Mus musculus Itga8, Integrin alpha-8

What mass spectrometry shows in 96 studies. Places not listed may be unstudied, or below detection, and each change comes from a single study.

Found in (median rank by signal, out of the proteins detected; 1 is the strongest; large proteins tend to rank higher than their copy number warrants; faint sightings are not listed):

- kidney glomerulus	no. 110 of 8800 (1 study)
- mesangial cells	no. 110 of 3500 (1 study)
- superior mesenteric artery	no. 110 of 2400 (1 study)
- thoracic aorta	no. 180 of 4400 (2 studies, 60 to 300)
- aortic root	no. 150 of 2400 (1 study)
- glomeruli	no. 320 of 9700 (1 study)
- aorta	no. 160 of 1900 (5 studies, 110 to 300)
- aortic arch	no. 190 of 1700 (3 studies, 110 to 220)
- carotid artery	no. 83 of 300 (1 study)
- lung tumor	no. 740 of 5500 (1 study)
- glomerulus	no. 680 of 4200 (5 studies, 300 to 1200)
- lung	no. 820 of 5000 (21 studies, middle half 700 to 1400)
- middle cerebral artery	no. 560 of 1100 (1 study)
- cortical astrocytes	no. 1500 of 6500 (1 study)
- small mesenteric artery	no. 660 of 1100 (1 study)
- alveolar type 2 cells	no. 1300 of 3700 (1 study)
- liver sinusoidal endothelial cells	no. 1900 of 6500 (1 study)
- heart left ventricle	no. 1800 of 5100 (1 study)
- liver endothelial cells	no. 1700 of 4100 (1 study)
- lung neutrophils	no. 2000 of 3800 (1 study)
- spleen	no. 2900 of 7500 (9 studies, middle half 2400 to 3400)
- embryonic fibroblasts	no. 3000 of 6700 (5 studies, 2000 to 5000)
- heart	no. 2600 of 4700 (7 studies, 1300 to 4400)
- jejunum	no. 3500 of 7600 (2 studies, 2200 to 4700)
- kidney	no. 3500 of 7900 (5 studies, 2700 to 6200)
- pelvis	no. 3200 of 6100 (1 study)
- stomach	no. 3700 of 7700 (3 studies, 3100 to 4600)
- glomerular endothelial cells	no. 2700 of 4000 (1 study)
- liver	no. 3500 of 6500 (17 studies, middle half 3000 to 4600)
- liver-recruited macrophages	no. 3100 of 4600 (1 study)
- kidney tubules	no. 3600 of 6100 (2 studies, 3500 to 3700)
- N9 microglia	no. 3900 of 6300 (1 study)
- intestine	no. 4500 of 7800 (2 studies, 3700 to 5300)
- NSC-34 cells	no. 4200 of 6300 (1 study)
- ovary	no. 4800 of 7900 (1 study)
- colon	no. 5900 of 8800 (3 studies, 3100 to 6900)

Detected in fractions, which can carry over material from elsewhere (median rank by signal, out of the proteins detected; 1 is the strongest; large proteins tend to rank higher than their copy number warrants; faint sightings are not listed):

- lung, extracellular vesicles	no. 100 of 2600 (1 study)
- lung, nuclear extract	no. 260 of 7400 (1 study)
- lung, insoluble fraction	no. 160 of 2000 (1 study)
- lung, integral membranes	no. 180 of 2200 (1 study)
- MC3T3-E1 cells, matrix vesicles	no. 370 of 1600 (1 study)

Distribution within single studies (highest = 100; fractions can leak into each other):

- mesangial cells 100, glomerular endothelial cells 1
- lung 100
- lung 100, spleen 21, stomach 15, small intestine 10, down to gonadal adipose tissue 6
- fractions of 4T1 cells: small extracellular vesicles 100, blebbisomes 8, 2800 g pellet 3, large extracellular vesicles 2

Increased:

- Compound 27 Elovl1 inhibitor (5 days) vs vehicle [cytoplasmic fraction of bone marrow cells from INR leukemic mice co-cultured with bone marrow endothelial cells]: 1.7x (n=3)
- CCl4 vs olive oil control [liver of male C57BL/6 mice]: 2.1x (n=3)
- advanced NASH (fibrotic) vs normal [liver of mice]: 2.2x (n=8)
- hepatocyte-specific Atg7 knockout vs control [cytoplasmic fraction of livers from 3-month-old C57BL/6 mice]: 4.3x
- hepatocyte Atg7 knockout with p62 S351A vs control [cytoplasmic fraction of livers from 3-month-old C57BL/6 mice]: 5.7x
- day 21 vs day 7 of osteogenic differentiation [matrix vesicles isolated from extracellular matrix of MC3T3-E1 mouse osteoblast cultures]: 2x (n=3)
- zileuton vs vehicle gel, both with imiquimod [back skin of adult mice]: 1.6x (n=6)
- cligosiban vs vehicle gel, both with imiquimod [back skin of adult mice]: 1.6x (n=6)

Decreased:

- angiotensin II infusion vs saline [aorta segments of adult male Apoe-/- mice]: 3.1x (n=48)
- angiotensin II infusion vs saline [aorta segments of adult male Ldlr-/- mice]: 2.9x (n=48)
- high-fat diet vs regular chow diet, 6 months [aorta of Ldlr-deficient mice]: 2.2x (n=4)
- smooth muscle Srf knockout vs Cre-negative control [whole aorta of Srf-floxed mice treated with tamoxifen]: 1.6x (n=6)
- unstable plaque vs healthy plaque-free artery [carotid artery and aortic vessel segments of ApoE-/- C57BL/6J mice on a high-fat diet after tandem stenosis surgery]: 3x (n=8)
- DSS colitis day 10 vs healthy [decellularized extracellular matrix of colon from mice]: 5.7x (n=5)
- 4 weeks vs 1 week of age [kidney of C57BL/6J mice]: 3.4x (n=10)
- NPLC0393 vs no NPLC0393, both with CCl4 [liver of male C57BL/6 mice]: 1.8x (n=3)
- 4 weeks vs 1 week of age [liver of C57BL/6J mice]: 1.8x (n=10)
- bleomycin-induced fibrosis at day 28 vs healthy day 0 [lung tissue of mice]: 2.1x (n=4)
- bleomycin vs saline, in Vcan heterozygous mice [lung tissue of mice]: 2.1x (n=3)
- bleomycin (21 days) vs PBS, in wild type [lung of adult C57BL/6J mice]: 1.7x (n=3)
- 24 h 2D culture of primary hepatocytes vs whole liver [primary hepatocytes isolated from liver of adult male C57BL/6NTac mice and 2D-cultured vs liver of adult male C57BL/6NTac mice]: quantified only in Liver (n=8)
- imiquimod with vehicle gel vs vehicle gel only [back skin of adult mice]: 1.7x (n=6)
- 4 weeks vs 1 week of age [spleen of C57BL/6J mice]: 1.6x (n=10)
- smooth muscle-specific LRP1 knockout vs wild type [superior mesenteric artery of 14-week-old mice]: 2.3x (n=4)

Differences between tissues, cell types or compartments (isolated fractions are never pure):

- kidney vs liver, ZT7 [Mus musculus nuclear extract]: 4.5x higher (n=3)
- lung vs kidney [Mus musculus]: quantified only in lung (n=3)
- lung vs liver, ZT7 [Mus musculus nuclear extract]: 150x higher (n=3)
- lung vs liver, ZT10 [Mus musculus nuclear extract]: 64x higher (n=3)
- mesangial cells vs endothelial cells [Mus musculus]: 130x higher (n=5)